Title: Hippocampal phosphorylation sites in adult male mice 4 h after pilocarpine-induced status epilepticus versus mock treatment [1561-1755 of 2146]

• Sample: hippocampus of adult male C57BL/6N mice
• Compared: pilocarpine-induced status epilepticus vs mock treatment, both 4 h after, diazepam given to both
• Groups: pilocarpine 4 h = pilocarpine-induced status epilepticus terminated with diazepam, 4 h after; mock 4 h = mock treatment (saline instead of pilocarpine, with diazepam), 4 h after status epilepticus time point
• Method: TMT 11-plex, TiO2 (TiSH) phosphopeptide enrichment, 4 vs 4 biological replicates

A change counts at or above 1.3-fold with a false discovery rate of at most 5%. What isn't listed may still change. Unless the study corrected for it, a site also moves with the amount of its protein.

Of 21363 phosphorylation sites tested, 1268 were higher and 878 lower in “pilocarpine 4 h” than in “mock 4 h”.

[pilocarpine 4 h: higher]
Acsbg1 S70 [Q99PU5]: 1.5×, 4/4 agree; Eif3a S584 [P23116]: 1.5×, 4/4 agree; Scrib S821 [Q80U72]: 1.5×, 4/4 agree; Txlna S523 [Q6PAM1]: 1.5×, 4/4 agree; Fmn2 S16 [Q9JL04]: 1.5×, 4/4 agree; Nisch T1371 [Q80TM9]: 1.5×, 4/4 agree; Ryr2 S4435 [E9Q401]: 1.5×, 4/4 agree; Zfp532 S1254 [S4R2I9]: 1.4×, 4/4 agree; Osbpl8 S342 [B9EJ86]: 1.4×, 4/4 agree; Pms2 S471 [P54279]: 1.4×, 4/4 agree; Flcn T313 [Q8QZS3]: 1.4×, 4/4 agree; Nefh T469 [P19246]: 1.4×, 4/4 agree; Ctps1 S575 [P70698]: 1.4×, 4/4 agree; Trim3 T357 [Q9R1R2]: 1.4×, 4/4 agree; Pard3 T579 [Q99NH2]: 1.4×, 4/4 agree; Lonrf1 S381 [D3YY23]: 1.4×, 4/4 agree; Map1a S1034 [Q9QYR6]: 1.4×, 4/4 agree; Cd2ap S233 [Q9JLQ0]: 1.4×, 4/4 agree; Reps1 S145 [O54916]: 1.4×, 4/4 agree; Alg2 S256 [Q9DBE8]: 1.4×, 4/4 agree; Srpk2 S490 [O54781]: 1.4×, 4/4 agree; Sec23ip S735 [Q6NZC7]: 1.4×, 4/4 agree; Sec23ip S600 [Q6NZC7]: 1.4×, 4/4 agree; Agap2 S642 [Q3UHD9]: 1.4×, 4/4 agree; Mtdh T459 [Q80WJ7]: 1.4×, 4/4 agree; Rftn2 S469 [Q8CHX7]: 1.4×, 4/4 agree.
Kif21a S521 [E9Q0J5]: 1.4×, 4/4 agree; Srek1 S426 [Q8BZX4]: 1.4×, 4/4 agree; Frmd5 T466 [Q6P5H6]: 1.4×, 4/4 agree; Phf2 S899 [Q9WTU0]: 1.4×, 4/4 agree; Plcb1 S473 [Q9Z1B3]: 1.4×, 4/4 agree; Plec Y3784 [Q9QXS1]: 1.4×, 4/4 agree; Rcor2 S202 [Q8C796]: 1.4×, 4/4 agree; Atxn2l S562 [Q7TQH0]: 1.4×, 4/4 agree; Ahnak S94 [E9Q616]: 1.4×, 4/4 agree; Cds2 S20 [Q99L43]: 1.4×, 4/4 agree; Amer2 S269 [Q8CCJ4]: 1.4×, 4/4 agree; Atrx S1119 [Q61687]: 1.4×, 4/4 agree; Camkv T183 [Q3UHL1]: 1.4×, 4/4 agree; Syngap1 S840 [F6SEU4]: 1.4×, 4/4 agree; Acin1 S561 [Q9JIX8]: 1.4×, 4/4 agree; Matr3 T150 [Q8K310]: 1.4×, 4/4 agree; Agap2 S684 [Q3UHD9]: 1.4×, 4/4 agree; Khsrp T101 [Q3U0V1]: 1.4×, 4/4 agree; Hcn2 S726 [O88703]: 1.4×, 4/4 agree; Rmdn3 S83 [Q3UJU9]: 1.4×, 4/4 agree; Snd1 S909 [Q78PY7]: 1.4×, 4/4 agree; Gprin1 S780 [Q3UNH4]: 1.4×, 4/4 agree; Dmwd S411 [Q08274]: 1.4×, 4/4 agree; Sltm S97 [Q8CH25]: 1.4×, 4/4 agree; Hspa4l S832 [P48722]: 1.4×, 4/4 agree; Map1a S1315 [Q9QYR6]: 1.4×, 4/4 agree.
Atxn1l S282 [P0C7T6]: 1.4×, 4/4 agree; Cd44 S733 [P15379]: 1.4×, 4/4 agree; Prpf6 S143 [Q91YR7]: 1.4×, 4/4 agree; Dbn1 S343 [Q9QXS6]: 1.4×, 4/4 agree; Emg1 S16 [O35130]: 1.4×, 4/4 agree; Rhbdf1 S61 [Q6PIX5]: 1.4×, 4/4 agree; Tesk1 S443 [O70146]: 1.4×, 4/4 agree; Pde1b S7 [Q01065]: 1.4×, 4/4 agree; Gap43 S110 [P06837]: 1.4×, 4/4 agree; Prkcg S373 [P63318]: 1.4×, 4/4 agree; Cul5 S12 [Q9D5V5]: 1.4×, 4/4 agree; Tex264 S243 [E9Q137]: 1.4×, 4/4 agree; Traf3 S365 [Q60803]: 1.4×, 4/4 agree; Map2 S1210 [P20357]: 1.4×, 4/4 agree; Pcyt1a S323 [P49586]: 1.4×, 4/4 agree; Ndrg1 S352 [Q62433]: 1.4×, 4/4 agree; Rasal2 S940 [D3YUS5]: 1.4×, 4/4 agree; Cdc42bpa S750 [Q3UU96]: 1.4×, 4/4 agree; Anks1b S1222 [Q8BIZ1]: 1.4×, 4/4 agree; Vps13c S2093 [Q8BX70]: 1.4×, 4/4 agree; Hnrnpf S104 [Q9Z2X1]: 1.4×, 4/4 agree; Iqsec2 S1114 [Q5DU25]: 1.4×, 4/4 agree; Acin1 S710 [Q9JIX8]: 1.4×, 4/4 agree; Pakap T830 [O54931]: 1.4×, 4/4 agree; Dhx29 S511 [Q6PGC1]: 1.4×, 4/4 agree; Anks1b S1203 [Q8BIZ1]: 1.4×, 4/4 agree.
Psd3 S83 [Q2PFD7]: 1.4×, 4/4 agree; Etv3 S29 [Q8R4Z4]: 1.4×, 4/4 agree; Pkn2 S582 [Q8BWW9]: 1.4×, 4/4 agree; Map1a S1720 [Q9QYR6]: 1.4×, 4/4 agree; Palld S1129 [Q9ET54]: 1.4×, 4/4 agree; Wwc1 S535 [Q5SXA9]: 1.4×, 4/4 agree; Wdr44 S563 [Q6NVE8]: 1.4×, 4/4 agree; Atp2b3 T1079 [A2ALL9]: 1.4×, 4/4 agree; Slc7a11 S26 [Q9WTR6]: 1.4×, 4/4 agree; Gprin1 S714 [Q3UNH4]: 1.4×, 4/4 agree; Cobll1 S1092 [Q3UMF0]: 1.4×, 4/4 agree; Ppp1r9a S372 [H3BJD6]: 1.4×, 4/4 agree; Stk10 T950 [O55098]: 1.4×, 4/4 agree; Pcp4 S17 [P63054]: 1.4×, 4/4 agree; Dync1h1 S4366 [Q9JHU4]: 1.4×, 4/4 agree; Mink1 T1299 [Q9JM52]: 1.4×, 4/4 agree; Plcb1 S1177 [Q9Z1B3]: 1.4×, 4/4 agree; Slc2a13 S47 [Q3UHK1]: 1.4×, 4/4 agree; Slc9a7 S574 [Q8BLV3]: 1.4×, 4/4 agree; Egfr T695 [Q01279]: 1.4×, 4/4 agree.

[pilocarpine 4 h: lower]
Npcd S107 [F8VQB8]: 1.3×, 4/4 agree; Mybbp1a S1323 [Q7TPV4]: 1.3×, 4/4 agree; Ctnna2 S6 [Q61301]: 1.3×, 4/4 agree; Spock2 S72 [Q9ER58]: 1.3×, 4/4 agree; Rasgrf1 S737 [P27671]: 1.3×, 4/4 agree; Caln1 T22 [Q9JJG7]: 1.3×, 4/4 agree; Washc2 S873 [Q6PGL7]: 1.3×, 4/4 agree; Gphn S338 [Q8BUV3]: 1.3×, 4/4 agree; Prickle2 S487 [Q80Y24]: 1.3×, 4/4 agree; Ptprn2 S407 [P80560]: 1.3×, 4/4 agree; Amer2 S340 [Q8CCJ4]: 1.3×, 4/4 agree; Gatad2b S17 [Q8VHR5]: 1.3×, 4/4 agree; Zgpat S353 [Q8VDM1]: 1.3×, 4/4 agree; Eps15l1 S798 [Q60902]: 1.3×, 4/4 agree; Mtus2 S938 [Q3UHD3]: 1.3×, 4/4 agree; Pabir1 S267 [Q9DB52]: 1.3×, 4/4 agree; Usp31 S1147 [E9Q6Y8]: 1.3×, 4/4 agree; Uncharacterized protein C19orf44 homolog (Q922C1 S377): 1.3×, 4/4 agree; Arfgef2 S1031 [A2A5R2]: 1.3×, 4/4 agree; Dcaf10 S356 [A2AKB9]: 1.3×, 4/4 agree; Lmbrd2 S610 [Q8C561]: 1.3×, 4/4 agree; Cds1 S37 [P98191]: 1.3×, 4/4 agree; Prh1 T7 [P05142]: 1.3×, 4/4 agree; Adgrb2 S1452 [Q8CGM1]: 1.3×, 4/4 agree; Maged2 S247 [Q9ER67]: 1.3×, 4/4 agree; Sars S530 [Q8C483]: 1.3×, 4/4 agree; Rasal2 S967 [D3YUS5]: 1.3×, 4/4 agree; Mlip T437 [Q5FW52]: 1.3×, 4/4 agree; Stxbp1 S328 [O08599]: 1.3×, 4/4 agree; Nrip1 S519 [Q8CBD1]: 1.3×, 4/4 agree.
Ssbp2 S326 [Q9CYZ8]: 1.3×, 4/4 agree; Ppp1r9a S841 [H3BJD6]: 1.3×, 4/4 agree; Kdm2a S422 [P59997]: 1.3×, 4/4 agree; Cpsf7 T203 [Q8BTV2]: 1.3×, 4/4 agree; Zranb2 S294 [Q9R020]: 1.3×, 4/4 agree; Psip1 S102 [Q99JF8]: 1.3×, 4/4 agree; Taok2 S9 [Q6ZQ29]: 1.3×, 4/4 agree; Sptbn2 S2254 [Q68FG2]: 1.3×, 4/4 agree; Slc4a10 S247 [Q5DTL9]: 1.3×, 4/4 agree; Mycbp2 S915 [Q7TPH6]: 1.3×, 4/4 agree; Chgb Y339 [P16014]: 1.3×, 4/4 agree; Dab2ip S895 [Q3UHC7]: 1.3×, 4/4 agree; Tbc1d30 S624 [Q69ZT9]: 1.3×, 4/4 agree; Pnisr S601 [A2AJT4]: 1.3×, 4/4 agree; Strip2 S339 [Q8C9H6]: 1.3×, 4/4 agree; Phc3 S261 [Q8CHP6]: 1.3×, 4/4 agree; Nckipsd S260 [Q9ESJ4]: 1.3×, 4/4 agree; Clasp2 S316 [Q8BRT1]: 1.3×, 4/4 agree; Clip2 S50 [Q9Z0H8]: 1.3×, 4/4 agree; Nsmf S148 [Q99NF2]: 1.3×, 4/4 agree; Osbpl8 T39 [B9EJ86]: 1.3×, 4/4 agree; Srcin1 S1185 [Q9QWI6]: 1.3×, 4/4 agree; Cic S2093 [Q924A2]: 1.3×, 4/4 agree; Sympk S1260 [Q80X82]: 1.3×, 4/4 agree; Lrrc7 S666 [Q80TE7]: 1.3×, 4/4 agree; Clasp1 T761 [Q80TV8]: 1.3×, 4/4 agree; Hecw1 S718 [Q8K4P8]: 1.3×, 4/4 agree; Ankrd13c S48 [Q3UX43]: 1.3×, 4/4 agree; Gas7 S108 [Q60780]: 1.3×, 4/4 agree; Pi4ka S755 [E9Q3L2]: 1.3×, 4/4 agree.
Gphn T343 [Q8BUV3]: 1.3×, 4/4 agree; Iqgap2 S24 [Q3UQ44]: 1.3×, 4/4 agree; Palm T151 [Q9Z0P4]: 1.3×, 4/4 agree; Nckipsd T265 [Q9ESJ4]: 1.3×, 4/4 agree; Mef2d S98 [Q63943]: 1.3×, 4/4 agree; Gpm6a T268 [P35802]: 1.3×, 4/4 agree; Acap2 S379 [Q6ZQK5]: 1.3×, 4/4 agree; Gramd1b T40 [Q80TI0]: 1.3×, 4/4 agree; Srrm1 S429 [Q52KI8]: 1.3×, 4/4 agree; Dnajc2 S47 [P54103]: 1.3×, 4/4 agree; Grin2a Y1051 [P35436]: 1.3×, 4/4 agree; Stmn3 S81 [O70166]: 1.3×, 4/4 agree; Snupn S37 [Q80W37]: 1.3×, 4/4 agree; Mark4 S438 [Q8CIP4]: 1.3×, 4/4 agree; Ddn S353 [Q80TS7]: 1.3×, 4/4 agree; Pitpnm1 S1236 [O35954]: 1.3×, 4/4 agree; Madd S1271 [Q80U28]: 1.3×, 4/4 agree; Eps15l1 S794 [Q60902]: 1.3×, 4/4 agree; Dgki S328 [D3YWQ0]: 1.3×, 4/4 agree; Arhgap20 S46 [Q6IFT4]: 1.3×, 4/4 agree; Map7d2 S685 [A2AG50]: 1.3×, 4/4 agree; Acap3 S387 [A2ADA6]: 1.3×, 4/4 agree; Clasp2 S319 [Q8BRT1]: 1.3×, 4/4 agree; Sulf2 S843 [Q8CFG0]: 1.3×, 4/4 agree; Gprasp1 S756 [Q5U4C1]: 1.3×, 4/4 agree; Sept7 S334 [E9Q1G8]: 1.3×, 4/4 agree; Shisa6 T252 [Q3UH99]: 1.3×, 4/4 agree; Prkce S339 [P16054]: 1.3×, 4/4 agree; Nbea S1252 [Q9EPN1]: 1.3×, 4/4 agree; Spire1 T372 [Q52KF3]: 1.3×, 4/4 agree.
Kcnh7 S1135 [Q9ER47]: 1.3×, 4/4 agree; Kif21a S857 [E9Q0J5]: 1.3×, 4/4 agree; Hivep2 S1081 [Q3UHF7]: 1.3×, 4/4 agree; Gja1 T290 [P23242]: 1.3×, 4/4 agree; Prrc2c S2646 [Q3TLH4]: 1.3×, 4/4 agree; Rprd2 S612 [Q6NXI6]: 1.3×, 4/4 agree; Dmtn S156 [Q9WV69]: 1.3×, 4/4 agree.